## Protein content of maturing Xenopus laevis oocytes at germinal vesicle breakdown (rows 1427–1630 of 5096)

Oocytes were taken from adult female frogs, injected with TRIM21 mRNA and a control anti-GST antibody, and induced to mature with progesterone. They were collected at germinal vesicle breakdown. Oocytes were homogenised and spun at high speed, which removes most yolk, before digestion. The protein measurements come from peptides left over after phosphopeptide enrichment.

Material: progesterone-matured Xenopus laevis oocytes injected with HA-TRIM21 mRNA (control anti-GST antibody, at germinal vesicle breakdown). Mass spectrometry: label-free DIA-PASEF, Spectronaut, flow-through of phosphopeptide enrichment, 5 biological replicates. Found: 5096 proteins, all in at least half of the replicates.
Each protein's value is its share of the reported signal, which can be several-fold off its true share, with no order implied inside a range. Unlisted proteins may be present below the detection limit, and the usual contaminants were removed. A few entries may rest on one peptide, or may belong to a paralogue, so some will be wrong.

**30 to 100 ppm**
Symbol	Name
abce1.S	ATP-binding cassette sub-family E member 1
alad.S	Delta-aminolevulinic acid dehydratase
ankzf1.L	Ankyrin repeat and zinc finger domain-containing protein 1 isoform X1
anp32e.S	Acidic leucine-rich nuclear phosphoprotein 32 family member
anxa5.S	Annexin
ap1g1.S	AP-1 complex subunit gamma
ap2a2.L	AP-2 complex subunit alpha
apex1.S	DNA-(apurinic or apyrimidinic site) endonuclease
aqr.L	RNA helicase aquarius
arf4	ADP-ribosylation factor 4
armc6.L	Armadillo repeat-containing protein 6 isoform X1
arpc5-a	Actin-related protein 2/3 complex subunit 5-A
arpc5-b	Actin-related protein 2/3 complex subunit 5-B
arpp19-a	cAMP-regulated phosphoprotein 19-A
atp5if1.S	ATPase inhibitor, mitochondrial
atxn10.L	Ataxin-10
b4	Protein B4
bub3	Mitotic checkpoint protein BUB3
c6h10orf67.L	Uncharacterized protein C10orf67, mitochondrial isoform X2
caprin1.L	Cell cycle associated protein 1
copa.L	Coatomer subunit alpha
cops3	COP9 signalosome complex subunit 3
crk.L	Adapter molecule crk
csnk2a1.S	non-specific serine/threonine protein kinase
cutc.L	Copper homeostasis protein cutC homolog
d2hgdh.S	D-2-hydroxyglutarate dehydrogenase, mitochondrial
ddi2.L	Protein DDI1 homolog 2 isoform X3
des	Desmin
dhtkd1	2-oxoadipate dehydrogenase complex component E1
dnm2.L	dynamin GTPase
dstn.L	Cofilin-1
dync1i2.L	cytoplasmic Dynein 1 intermediate chain 2 isoform X1
ecd.S	ecdysoneless Cell cycle regulator S homeolog isoform X1
ece2.S	endothelin-converting enzyme 1
edf1	Endothelial differentiation-related factor 1 homolog
eif1b.S	SUI1 domain-containing protein
eif3l	Eukaryotic translation initiation factor 3 subunit L
eif4b.S	Eukaryotic translation initiation factor 4B
elob.L	Elongin B L homeolog
exoc1.S	Exocyst complex component 1 isoform X5
fbl.L	rRNA 2'-O-methyltransferase fibrillarin
gchfr	GTP cyclohydrolase 1 feedback regulatory protein
gemin2	Gem-associated protein 2
get4-b/get4-a	Golgi to ER traffic protein 4 homolog B
glcci1.S	Glucocorticoid-induced transcript 1 protein isoform X1
gmppb-b	Mannose-1-phosphate guanyltransferase beta-B
gpx4.L	Glutathione peroxidase
gstk1.L	Glutathione S-transferase kappa
gyg1.L	glycogenin glucosyltransferase
h6pd.L	GDH/6PGL endoplasmic bifunctional protein isoform X1
herc4.L	Probable E3 ubiquitin-protein ligase HERC4 isoform X2
hint2.S	Histidine triad nucleotide binding protein 2 S homeolog
hnrnpab.S	RRM domain-containing protein
idh3b.S	Isocitrate dehydrogenase
kars1.S	Lysine--tRNA ligase
kpna2.L	Importin subunit alpha
l2hgdh.L	L-2-hydroxyglutarate dehydrogenase, mitochondrial
lbh	Protein LBH
lbh.S	Protein LBH
ldhc	L-lactate dehydrogenase C chain
lmo7.S	Uncharacterized protein LOC100037140 isoform X8
LOC108699289	Uncharacterized protein LOC108699289 isoform X2
LOC108699573	Pentraxin family member
LOC108704179	Serine/threonine-protein phosphatase
LOC108704343	Lipopolysaccharide-responsive and beige-like anchor protein
LOC108707582	BTB/POZ domain-containing protein KCTD14-like
LOC108711290	Talin-2 isoform X2
LOC108711590	R3H and coiled-coil domain-containing protein 1
LOC108713228	Eukaryotic translation initiation factor 4E
LOC108714206	methylcrotonoyl-CoA carboxylase
LOC108715604	Sterol carrier protein 2-like
LOC108717082	Serine protease K12H4.7 isoform X1
LOC108718345	Whey acidic protein
LOC121393781	Large ribosomal subunit protein eL33
lpp.S	Lipoma-preferred partner homolog isoform X1
lrpap1.L	Alpha-2-macroglobulin receptor-associated protein
lsm1.S	U6 snRNA-associated Sm-like protein LSm1
lsm14b-b	Protein LSM14 homolog B-B
lypla1.S	Acyl-protein thioesterase 1
mad1l1.L	Mitotic spindle assembly checkpoint protein MAD1
mecr.L	Enoyl-[acyl-carrier-protein] reductase, mitochondrial
mesd.L	LRP chaperone MESD
metap1.S	Methionine aminopeptidase
mpi.L	Mannose-6-phosphate isomerase
mrpl1.S	39S ribosomal protein L1, mitochondrial isoform X2
mrpl11.S	Large ribosomal subunit protein uL11m
mrpl19.S	Large ribosomal subunit protein bL19m
mrpl23.S	Large ribosomal subunit protein uL23m
mrpl27.L	39S ribosomal protein L27, mitochondrial
mrps27.L	28S ribosomal protein S27, mitochondrial
naxd.L	ATP-dependent (S)-NAD(P)H-hydrate dehydratase
ndrg1-a/ndrg1-b	Protein NDRG1-A
ndrg3.L	Protein NDRG3
ndrg3.S	Protein NDRG3
ndufab1.S	Acyl carrier protein
necap1.L	Adaptin ear-binding coat-associated protein 1
nfs1.L	cysteine desulfurase
nfu1.S	NFU1 iron-sulfur cluster scaffold homolog, mitochondrial
nsun2.S	tRNA (cytosine(34)-C(5))-methyltransferase
nubp1-A	Cytosolic Fe-S cluster assembly factor nubp1-A
nup155.L	Nuclear pore complex protein Nup155
nup58.L	Nucleoporin 58kDa L homeolog isoform X1
ogdh	2-oxoglutarate dehydrogenase complex component E1
oplah.L	5-oxoprolinase isoform X2
pabpc1-a/pabpc1-b	Polyadenylate-binding protein 1-A
pafah1b2.L	1-alkyl-2-acetylglycerophosphocholine esterase
patl2	Protein PAT1 homolog 2
pfdn4.L	Prefoldin subunit 4
pfdn5.L	Prefoldin subunit 5
pgam5	Serine/threonine-protein phosphatase PGAM5, mitochondrial
pgghg.L	Protein-glucosylgalactosylhydroxylysine glucosidase isoform X1
pmm1.L	Phosphomannomutase
POLD3	DNA polymerase delta subunit 3
polr2f.L	DNA-directed RNA polymerases I, II, and III subunit RPABC2
prcp.S	Lysosomal Pro-X carboxypeptidase
prim1.S	DNA primase
prkaca.S	cAMP-dependent protein kinase catalytic subunit alpha
prkcsh.S	Glucosidase 2 subunit beta
rdx.S	Radixin
rfc3.L	AAA+ ATPase domain-containing protein
rnls.L	Renalase, FAD-dependent amine oxidase L homeolog isoform X1
rpa2-a	Replication protein A 32 kDa subunit-A
rpap1.S	RNA polymerase II associated protein 1 S homeolog isoform X1
rps6ka3.L	non-specific serine/threonine protein kinase
sardh.L	Sarcosine dehydrogenase, mitochondrial isoform X1
sdr16c5.L	Short chain dehydrogenase/reductase family 16C member 5 L homeolog isoform X1
sec23a.S	Protein transport protein SEC23
sec24a.L	Protein transport protein Sec24A
sf3b1.L	Splicing factor 3B subunit 1-like
sh3glb1.S	Endophilin-B1
slc25a5.L	ADP/ATP translocase
smc4	Structural maintenance of chromosomes protein 4
snx5.S	Sorting nexin
sptbn1.L	Spectrin beta chain
strap.L	Serine-threonine kinase receptor-associated protein
strap.S	Serine-threonine kinase receptor-associated protein
supt5h.S	Transcription elongation factor SPT5
tbca.L	Tubulin-specific chaperone A
tfrc.L	Transferrin receptor protein 1
tfrc.S	Transferrin receptor protein 1
timm9	Mitochondrial import inner membrane translocase subunit Tim9
Tm7	Tm7 protein
uba6.L	E1 ubiquitin-activating enzyme
ube2c	Ubiquitin-conjugating enzyme E2 C
ube2g1.L	E2 ubiquitin-conjugating enzyme
ube2v1.S	Ubiquitin-conjugating enzyme E2 variant 1
ubfd1.S	Ubiquitin domain-containing protein UBFD1
ubl4a	Ubiquitin-like protein 4A
ufm1	Ubiquitin-fold modifier 1
ugdh.S	UDP-glucose 6-dehydrogenase
uros.L	uroporphyrinogen-III synthase
vta1.L	Vacuolar protein sorting-associated protein VTA1 homolog
XB5867546.L	Nucleoplasmin isoform X1
XB5885669.L	Methyltransferase DDB_G0268948
XELAEV_18006711mg	Cytoplasmic aconitate hydratase
XELAEV_18006765mg	Phospholipase A-2-activating protein
XELAEV_18008749mg	T-complex protein 1 subunit eta
XELAEV_18009507mg	Albumin domain-containing protein
XELAEV_18009627mg	Sm domain-containing protein
XELAEV_18010021mg	NIPSNAP domain-containing protein
XELAEV_18010676mg	Tyrosine-protein phosphatase non-receptor type
XELAEV_18010767mg	Geranylgeranyl transferase type-1 subunit beta
XELAEV_18012343mg	Uncharacterized protein
XELAEV_18013279mg	S-formylglutathione hydrolase
XELAEV_18013551mg	Coatomer subunit zeta
XELAEV_18014553mg	Eukaryotic translation initiation factor 4C
XELAEV_18015849mg	Tetraspanin
XELAEV_18020029mg	Zona pellucida sperm-binding protein 4
XELAEV_18020451mg	U2A'/phosphoprotein 32 family A C-terminal domain-containing protein
XELAEV_18020537mg	Isocitrate dehydrogenase
XELAEV_18021846mg	Dihydrolipoamide acetyltransferase component of pyruvate dehydrogenase complex
XELAEV_18022104mg	60S acidic ribosomal protein P2
XELAEV_18022374mg	Nuclear transport factor 2
XELAEV_18022937mg	Enoyl reductase (ER) domain-containing protein
XELAEV_18023209mg	Large ribosomal subunit protein mL37
XELAEV_18024190mg	Dipeptidyl peptidase 3
XELAEV_18024336mg	Ferritin
XELAEV_18025036mg	Vacuolar protein sorting-associated protein 35
XELAEV_180257052mg	Aminotransferase class I/classII domain-containing protein
XELAEV_18026582mg	Alpha-1,4 glucan phosphorylase
XELAEV_18028769mg	Epithelial cell adhesion molecule
XELAEV_18028861mg	Heme-binding protein 2
XELAEV_18033191mg	Protein CDV3 homolog
XELAEV_18034856mg	Uncharacterized protein
XELAEV_18035181mg	6-phosphogluconate dehydrogenase, decarboxylating
XELAEV_18035290mg	Sialate O-acetylesterase domain-containing protein
XELAEV_18035701mg	DNA/pantothenate metabolism flavoprotein C-terminal domain-containing protein
XELAEV_18036827mg	Deleted in malignant brain tumors 1 protein
XELAEV_18037117mg	Protein transport protein Sec31A
XELAEV_18037141mg	Protein transport protein Sec24C
XELAEV_18038958mg	EF-hand domain-containing protein
XELAEV_18039483mg	Activator of Hsp90 ATPase AHSA1-like N-terminal domain-containing protein
XELAEV_18039659mg	MAPK-interacting and spindle-stabilizing protein-like
XELAEV_18040943mg	Secretory carrier-associated membrane protein
XELAEV_18041218mg	MAPK-interacting and spindle-stabilizing protein-like
XELAEV_18041367mg	Transmembrane emp24 domain-containing protein 10
XELAEV_18044625mg	Dipeptidyl peptidase 4
XELAEV_18045464mg	Enoyl-CoA delta isomerase 1, mitochondrial
XELAEV_18046277mg	Cytosol aminopeptidase domain-containing protein
XELAEV_18046471mg	UBX domain-containing protein
XELAEV_18047636mg	Cytochrome b-c1 complex subunit 2, mitochondrial
xpo1.S	Importin N-terminal domain-containing protein
zpd.L	Zona pellucida protein D L homeolog isoform X1
zwilch	Protein zwilch homolog